Title: Proteome of mouse kidney on a normal potassium diet (1 to 245 of 2697)

Whole kidneys were taken from wild-type mice fed a diet with normal potassium content for four days, snap-frozen and analysed by label-free proteomics. These animals are the reference group for a study of how the kidney adapts to potassium deprivation and of the role of the kinase AKT in that adaptation.

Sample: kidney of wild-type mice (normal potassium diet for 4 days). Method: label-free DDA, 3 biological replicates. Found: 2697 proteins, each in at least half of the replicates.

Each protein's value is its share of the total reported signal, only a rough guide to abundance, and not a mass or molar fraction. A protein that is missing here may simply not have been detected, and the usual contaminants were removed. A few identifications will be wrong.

rank	gene	name	amount (%)
1	Hbb-b1	Hemoglobin subunit beta-1	3
2	Hba	Hemoglobin subunit alpha	2.9
3	Alb	Albumin	2.5
4	Acsm2	Acyl-coenzyme A synthetase ACSM2, mitochondrial	2
5	Actg1	Actin, cytoplasmic 2	2
6	Atp5f1b	ATP synthase F(1) complex catalytic subunit beta, mitochondrial	1.8
7	Atp5f1a	ATP synthase F(1) complex subunit alpha, mitochondrial	1.6
8	Atp1a1	Sodium/potassium-transporting ATPase subunit alpha-1	1.4
9	Gapdh	Glyceraldehyde-3-phosphate dehydrogenase	1.4
10	Aldob	Fructose-bisphosphate aldolase B	1.4
11	Slc25a5	ADP/ATP translocase 2	1.2
12	Ass1	Argininosuccinate synthase	1.1
13	H4c1	Histone H4	0.96
14	Akr1a1	Aldo-keto reductase family 1 member A1	0.85
15	Ehhadh	Peroxisomal bifunctional enzyme	0.79
16	Aco2	Aconitate hydratase, mitochondrial	0.78
17	Aldh6a1	Methylmalonate-semialdehyde/malonate-semialdehyde dehydrogenase [acylating], mitochondrial	0.72
18	Hist1h2bp/H2bc4/H2bc18/…	Histone H2B type 1-P	0.7
19	Mdh2	Malate dehydrogenase, mitochondrial	0.68
20	Lrp2	Low-density lipoprotein receptor-related protein 2	0.66
21	Eno1	Alpha-enolase	0.62
22	Cat	Catalase	0.61
23	Hspd1	60 kDa heat shock protein, mitochondrial	0.61
24	Mdh1	Malate dehydrogenase, cytoplasmic	0.6
25	Prdx5	Peroxiredoxin-5, mitochondrial	0.58
26	Prdx1	Peroxiredoxin-1	0.58
27	Idh2	Isocitrate dehydrogenase [NADP], mitochondrial	0.56
28	Keg1	Glycine N-acyltransferase-like protein Keg1	0.53
29	Ldhb	L-lactate dehydrogenase B chain	0.51
30	Acadm	Medium-chain specific acyl-CoA dehydrogenase, mitochondrial	0.49
31	Pc	Pyruvate carboxylase, mitochondrial	0.49
32	Fbp1	Fructose-1,6-bisphosphatase 1	0.48
33	Hspa8	Heat shock cognate 71 kDa protein	0.48
34	Acat1	Acetyl-CoA acetyltransferase, mitochondrial	0.46
35	Tubb4b/Tubb4a	Tubulin beta-4B chain	0.46
36	Glud1	Glutamate dehydrogenase 1, mitochondrial	0.46
37	Acy3	N-acyl-aromatic-L-amino acid amidohydrolase (carboxylate-forming)	0.46
38	Tpi1	Triosephosphate isomerase	0.44
39	Cycs	Cytochrome c, somatic	0.44
40	Got2	Aspartate aminotransferase, mitochondrial	0.43
41	Ppia	Peptidyl-prolyl cis-trans isomerase A	0.43
42	Akr1c21	Aldo-keto reductase family 1 member C21	0.42
43	Slc27a2	Long-chain fatty acid transport protein 2	0.41
44	Pgk1	Phosphoglycerate kinase 1	0.41
45	Sdha	Succinate dehydrogenase [ubiquinone] flavoprotein subunit, mitochondrial	0.41
46	Atp1b1	Sodium/potassium-transporting ATPase subunit beta-1	0.4
47	Uqcrc2	Cytochrome b-c1 complex subunit 2, mitochondrial	0.4
48	Selenbp1/Selenbp2	Methanethiol oxidase	0.39
49	Cltc	Clathrin heavy chain 1	0.39
50	Slc25a3	Solute carrier family 25 member 3	0.38
51	Eef1a1	Elongation factor 1-alpha 1	0.37
52	Sptan1	Spectrin alpha chain, non-erythrocytic 1	0.37
53	Vdac1	Non-selective voltage-gated ion channel VDAC1	0.36
54	Tuba1b	Tubulin alpha-1B chain	0.36
55	Uqcrc1	Cytochrome b-c1 complex subunit 1, mitochondrial	0.36
56	Ldha	L-lactate dehydrogenase A chain	0.35
57	H2ax	Histone H2AX	0.35
58	Idh1	Isocitrate dehydrogenase [NADP] cytoplasmic	0.34
59	Sord	Sorbitol dehydrogenase	0.34
60	Gstm1	Glutathione S-transferase Mu 1	0.32
61	Rida	2-iminobutanoate/2-iminopropanoate deaminase	0.32
62	Acox1	Peroxisomal acyl-coenzyme A oxidase 1	0.31
63	Pdzk1	Na(+)/H(+) exchange regulatory cofactor NHE-RF3	0.31
64	Aldh4a1	Delta-1-pyrroline-5-carboxylate dehydrogenase, mitochondrial	0.31
65	Hsp90ab1	Heat shock protein HSP 90-beta	0.31
66	Atp5pd	ATP synthase peripheral stalk subunit d, mitochondrial	0.31
67	Hspa9	Stress-70 protein, mitochondrial	0.31
68	Ldhd	Probable D-lactate dehydrogenase, mitochondrial	0.3
69	Glyat	Glycine N-acyltransferase	0.3
70	H3c2	Histone H3.2	0.29
71	Nme2	Nucleoside diphosphate kinase B	0.29
72	Mep1a	Meprin A subunit alpha	0.29
73	Hadh	Hydroxyacyl-coenzyme A dehydrogenase, mitochondrial	0.29
74	Etfa	Electron transfer flavoprotein subunit alpha, mitochondrial	0.29
75	Aldh2	Aldehyde dehydrogenase, mitochondrial	0.28
76	Ogdh	2-oxoglutarate dehydrogenase complex component E1	0.28
77	Acaa2	3-ketoacyl-CoA thiolase, mitochondrial	0.28
78	Sod1	Superoxide dismutase [Cu-Zn]	0.28
79	Sptbn1	Spectrin beta chain, non-erythrocytic 1	0.27
80	Atp5po	ATP synthase peripheral stalk subunit OSCP, mitochondrial	0.27
81	Atp6v1a	V-type proton ATPase catalytic subunit A	0.26
82	Etfb	Electron transfer flavoprotein subunit beta	0.26
83	Tf	Serotransferrin	0.25
84	Cyp4b1	Cytochrome P450 4B1	0.25
85	Dld	Dihydrolipoyl dehydrogenase, mitochondrial	0.25
86	H1-4	Histone H1.4	0.24
87	Cryz	Quinone oxidoreductase	0.23
88	Oxct1	Succinyl-CoA:3-ketoacid coenzyme A transferase 1, mitochondrial	0.23
89	Aldh1l1	Cytosolic 10-formyltetrahydrofolate dehydrogenase	0.23
90	Ca2	Carbonic anhydrase 2	0.23
91	Acadl	Long-chain specific acyl-CoA dehydrogenase, mitochondrial	0.23
92	Aldoa	Fructose-bisphosphate aldolase A	0.23
93	Cox4i1	Cytochrome c oxidase subunit 4 isoform 1, mitochondrial	0.23
94	Atp5f1c	ATP synthase F(1) complex subunit gamma, mitochondrial	0.22
95	Ndrg1	Protein NDRG1	0.22
96	Ivd	Isovaleryl-CoA dehydrogenase, mitochondrial	0.21
97	Tkt	Transketolase	0.21
98	Gatm	Glycine amidinotransferase, mitochondrial	0.21
99	Atp5pb	ATP synthase peripheral stalk subunit b, mitochondrial	0.2
100	Hspa5	Endoplasmic reticulum chaperone BiP	0.2
101	Hadha	Trifunctional enzyme subunit alpha, mitochondrial	0.2
102	Ywhaz	14-3-3 protein zeta/delta	0.2
103	Myh9	Myosin-9	0.2
104	Aldh9a1	4-trimethylaminobutyraldehyde dehydrogenase	0.2
105	Vil1	Villin-1	0.2
106	Mtco2	Cytochrome c oxidase subunit 2	0.2
107	Msn	Moesin	0.19
108	Sdhb	Succinate dehydrogenase [ubiquinone] iron-sulfur subunit, mitochondrial	0.19
109	Q91V76	Ester hydrolase C11orf54 homolog	0.19
110	P4hb	Protein disulfide-isomerase	0.19
111	Cox6c	Cytochrome c oxidase subunit 6C	0.19
112	Pkm	Pyruvate kinase PKM	0.18
113	Pdia3	Protein disulfide-isomerase A3	0.18
114	Psmc1	26S proteasome regulatory subunit 4	0.18
115	Ndufs1	NADH-ubiquinone oxidoreductase 75 kDa subunit, mitochondrial	0.18
116	Ces1f	Carboxylesterase 1F	0.18
117	Adh1	Alcohol dehydrogenase 1	0.18
118	Nnt	NAD(P) transhydrogenase, mitochondrial	0.18
119	Hspe1	10 kDa heat shock protein, mitochondrial	0.18
120	Pgam1	Phosphoglycerate mutase 1	0.18
121	Cs	Citrate synthase, mitochondrial	0.17
122	Bphl	Serine hydrolase BPHL	0.17
123	Sod2	Superoxide dismutase [Mn], mitochondrial	0.17
124	Pecr	Peroxisomal trans-2-enoyl-CoA reductase	0.17
125	Esd	S-formylglutathione hydrolase	0.17
126	Inmt	Indolethylamine N-methyltransferase	0.17
127	Gpi	Glucose-6-phosphate isomerase	0.17
128	Gpx1	Glutathione peroxidase 1	0.17
129	Lap3	Cytosol aminopeptidase	0.16
130	Serpina1a	Alpha-1-antitrypsin 1-1	0.16
131	Actc1/Acta1	Actin, alpha cardiac muscle 1	0.16
132	Ahcy	Adenosylhomocysteinase	0.16
133	Actn4	Alpha-actinin-4	0.16
134	Cox6b1	Cytochrome c oxidase subunit 6B1	0.16
135	Eef2	Elongation factor 2	0.16
136	Immt	MICOS complex subunit Mic60	0.16
137	Nudt19	Acyl-coenzyme A diphosphatase NUDT19	0.16
138	Ephx2	Bifunctional epoxide hydrolase 2	0.15
139	Cdh16	Cadherin-16	0.15
140	Suclg2	Succinate--CoA ligase [GDP-forming] subunit beta, mitochondrial	0.15
141	Pipox	Peroxisomal sarcosine oxidase	0.15
142	Fh	Fumarate hydratase, mitochondrial	0.15
143	Pah	Phenylalanine-4-hydroxylase	0.15
144	Pck1	Phosphoenolpyruvate carboxykinase, cytosolic [GTP]	0.14
145	Scp2	Sterol carrier protein 2	0.14
146	Gk	Glycerol kinase	0.14
147	Acadvl	Very long-chain specific acyl-CoA dehydrogenase, mitochondrial	0.14
148	Idh3a	Isocitrate dehydrogenase [NAD] subunit alpha, mitochondrial	0.14
149	Slc25a4	ADP/ATP translocase 1	0.14
150	Aldh7a1	Alpha-aminoadipic semialdehyde dehydrogenase	0.14
151	Aco1	Cytoplasmic aconitate hydratase	0.14
152	Tufm	Elongation factor Tu, mitochondrial	0.14
153	Hist2h2aa1/H2ac20	Histone H2A type 2-A	0.14
154	Sult1d1	Sulfotransferase 1 family member D1	0.14
155	Cyc1	Cytochrome c1, heme protein, mitochondrial	0.14
156	Crot	Peroxisomal carnitine O-octanoyltransferase	0.13
157	Fah	Fumarylacetoacetase	0.13
158	Acads	Short-chain specific acyl-CoA dehydrogenase, mitochondrial	0.13
159	Decr1	2,4-dienoyl-CoA reductase [(3E)-enoyl-CoA-producing], mitochondrial	0.13
160	Ndufv1	NADH dehydrogenase [ubiquinone] flavoprotein 1, mitochondrial	0.13
161	Lactb2	Endoribonuclease LACTB2	0.13
162	Echs1	Enoyl-CoA hydratase, mitochondrial	0.13
163	Pebp1	Phosphatidylethanolamine-binding protein 1	0.13
164	Gpd1	Glycerol-3-phosphate dehydrogenase [NAD(+)], cytoplasmic	0.13
165	Chdh	Choline dehydrogenase, mitochondrial	0.13
166	Ezr	Ezrin	0.13
167	Nherf1	Na(+)/H(+) exchange regulatory cofactor NHE-RF1	0.13
168	Gdi2	Rab GDP dissociation inhibitor beta	0.12
169	Suclg1	Succinate--CoA ligase [ADP/GDP-forming] subunit alpha, mitochondrial	0.12
170	Anpep	Aminopeptidase N	0.12
171	Calr	Calreticulin	0.12
172	Uqcrb	Cytochrome b-c1 complex subunit 7	0.12
173	Bpnt1	3'(2'),5'-bisphosphate nucleotidase 1	0.12
174	Gatd3	Glutamine amidotransferase-like class 1 domain-containing protein 3, mitochondrial	0.12
175	Mthfd1	C-1-tetrahydrofolate synthase, cytoplasmic	0.12
176	Hadhb	Trifunctional enzyme subunit beta, mitochondrial	0.12
177	Acss1	Acetyl-coenzyme A synthetase 2-like, mitochondrial	0.12
178	Hgd	Homogentisate 1,2-dioxygenase	0.12
179	Pdhb	Pyruvate dehydrogenase E1 component subunit beta, mitochondrial	0.12
180	Abhd14b	Putative protein-lysine deacylase ABHD14B	0.12
181	Calb1	Calbindin	0.11
182	Pdha1	Pyruvate dehydrogenase E1 component subunit alpha, somatic form, mitochondrial	0.11
183	Cryzl2	Quinone oxidoreductase-like protein 2	0.11
184	Dync1h1	Cytoplasmic dynein 1 heavy chain 1	0.11
185	Cryl1	Lambda-crystallin homolog	0.11
186	Prdx3	Thioredoxin-dependent peroxide reductase, mitochondrial	0.11
187	Vcp	Transitional endoplasmic reticulum ATPase	0.11
188	Gsta2	Glutathione S-transferase A2	0.11
189	Cyb5a	Cytochrome b5	0.11
190	Sucla2	Succinate--CoA ligase [ADP-forming] subunit beta, mitochondrial	0.11
191	Acsm3	Acyl-coenzyme A synthetase ACSM3, mitochondrial	0.11
192	Apoa1	Apolipoprotein A-I	0.11
193	Mccc2	Methylcrotonoyl-CoA carboxylase beta chain, mitochondrial	0.11
194	Etfdh	Electron transfer flavoprotein-ubiquinone oxidoreductase, mitochondrial	0.11
195	Ugt1a7	UDP-glucuronosyltransferase 1A7	0.11
196	Mep1b	Meprin A subunit beta	0.11
197	Hnrnpa2b1	Heterogeneous nuclear ribonucleoproteins A2/B1	0.11
198	Hint1	Adenosine 5'-monophosphoramidase HINT1	0.1
199	Akr7a2	Aflatoxin B1 aldehyde reductase member 2	0.1
200	Aass	Alpha-aminoadipic semialdehyde synthase, mitochondrial	0.1
201	Tkfc	Triokinase/FMN cyclase	0.1
202	Hsd17b4	Peroxisomal multifunctional enzyme type 2	0.1
203	Aifm1	Apoptosis-inducing factor 1, mitochondrial	0.1
204	Flnb	Filamin-B	0.1
205	Ak4	Adenylate kinase 4, mitochondrial	0.1
206	Amacr	Alpha-methylacyl-CoA racemase	0.1
207	Pcca	Propionyl-CoA carboxylase alpha chain, mitochondrial	0.1
208	Tln1	Talin-1	0.1
209	Ces1d	Carboxylesterase 1D	0.1
210	Prdx6	Peroxiredoxin-6	0.1
211	Vwa8	von Willebrand factor A domain-containing protein 8	0.1
212	Hsp90b1	Endoplasmin	0.099
213	Vdac2	Non-selective voltage-gated ion channel VDAC2	0.099
214	Asl	Argininosuccinate lyase	0.099
215	Atp5mg	ATP synthase F(0) complex subunit g, mitochondrial	0.098
216	Atp6v1b2	V-type proton ATPase subunit B, brain isoform	0.098
217	Mtarc2	Mitochondrial amidoxime reducing component 2	0.096
218	Slc25a10	Mitochondrial dicarboxylate carrier	0.096
219	Shmt2	Serine hydroxymethyltransferase, mitochondrial	0.096
220	Me1	NADP-dependent malic enzyme	0.095
221	H1-0	Histone H1.0	0.094
222	Gstp1/Gstp2	Glutathione S-transferase P 1	0.093
223	Cisd1	CDGSH iron-sulfur domain-containing protein 1	0.093
224	Hsp90aa1	Heat shock protein HSP 90-alpha	0.093
225	Abat	4-aminobutyrate aminotransferase, mitochondrial	0.093
226	Ndufs2	NADH dehydrogenase [ubiquinone] iron-sulfur protein 2, mitochondrial	0.092
227	Aldh8a1	2-aminomuconic semialdehyde dehydrogenase	0.092
228	Ndufa10	NADH dehydrogenase [ubiquinone] 1 alpha subcomplex subunit 10, mitochondrial	0.09
229	Cpt2	Carnitine O-palmitoyltransferase 2, mitochondrial	0.089
230	Ddt	D-dopachrome decarboxylase	0.089
231	Taldo1	Transaldolase	0.088
232	Anxa5	Annexin A5	0.088
233	Uqcrfs1	Cytochrome b-c1 complex subunit Rieske, mitochondrial	0.088
234	Blmh	Bleomycin hydrolase	0.088
235	Pzp	Pregnancy zone protein	0.088
236	Aadat	Kynurenine/alpha-aminoadipate aminotransferase, mitochondrial	0.087
237	Ndufa9	NADH dehydrogenase [ubiquinone] 1 alpha subcomplex subunit 9, mitochondrial	0.086
238	Acsl1	Long-chain-fatty-acid--CoA ligase 1	0.085
239	Mccc1	Methylcrotonoyl-CoA carboxylase subunit alpha, mitochondrial	0.085
240	Sardh	Sarcosine dehydrogenase, mitochondrial	0.085
241	Akr1b1	Aldo-keto reductase family 1 member B1	0.084
242	Hibadh	3-hydroxyisobutyrate dehydrogenase, mitochondrial	0.084
243	Cyb5b	Cytochrome b5 type B	0.084
244	Acsm1	Acyl-coenzyme A synthetase ACSM1, mitochondrial	0.084
245	Mup18/Mup6/Mup11	Major urinary protein 18	0.083

Proximal tubule proteins rank near the top, including the endocytic receptor megalin (Lrp2), the acyl-CoA synthetase Acsm2, aldolase B and the gluconeogenic enzyme Fbp1, along with abundant mitochondrial enzymes and the Na+/K+-ATPase. Haemoglobin and albumin are the most abundant rows because the kidney is a highly perfused organ and holds much blood. The water channel Aqp2 of the collecting duct is detected at a far lower level, consistent with that segment's small share of kidney mass.